## Bacillus subtilis yrdA Uncharacterized protein YrdA

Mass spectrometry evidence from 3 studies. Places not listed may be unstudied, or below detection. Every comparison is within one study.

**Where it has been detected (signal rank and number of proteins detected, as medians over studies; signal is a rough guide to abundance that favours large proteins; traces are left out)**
• cultured cells | #800 of 1400 (2 studies, 610 to 990)
• pellicle biofilm | #1300 of 2500 (1 study)

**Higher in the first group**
• 20 h vs 8 h of biofilm growth, in pellicle biofilm of Bacillus subtilis NCIB 3610: 1.6-fold (n=3)